Title: Bacilliredoxin BrxB (brxB) in Bacillus subtilis

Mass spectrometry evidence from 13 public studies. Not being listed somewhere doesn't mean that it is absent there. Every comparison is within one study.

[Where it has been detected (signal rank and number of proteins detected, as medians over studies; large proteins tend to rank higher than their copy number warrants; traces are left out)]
spores and germinating cells | #360 of 1500 (1 study)
cultured cells | #400 of 1600 (8 studies, middle half 350 to 490)
pellicle biofilm | #580 of 2500 (1 study)
spores | #640 of 1500 (2 studies, 550 to 740)

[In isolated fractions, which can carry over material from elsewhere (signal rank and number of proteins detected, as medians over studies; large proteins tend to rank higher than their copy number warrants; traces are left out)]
cultured cells, cytosol | #270 of 1100 (1 study)

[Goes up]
3% ethanol (60 min) vs untreated — Bacillus subtilis PY79 wild-type cells — 3.5x (n=3)
3% ethanol (60 min) vs untreated, in stressosome deletion strain — Bacillus subtilis PY79 cells with clean deletion of rsbRA-rsbS and all other stressosome components — 2.8x (n=3)
3% ethanol (60 min) vs untreated, in rsbRA/rsbS stop-codon strain — Bacillus subtilis PY79 cells with stop codons in rsbRA and rsbS and deletion of other stressosome components — 2.7x (n=3)
20 h vs 8 h of biofilm growth — pellicle biofilm of Bacillus subtilis NCIB 3610 — 1.6x (n=3)
32 h vs 8 h of biofilm growth — pellicle biofilm of Bacillus subtilis NCIB 3610 — 1.7x (n=3)

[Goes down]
moderate high-pressure superdormant spores vs initial dormant spores — spores of Bacillus subtilis strain PS533 — 1.6x (n=4)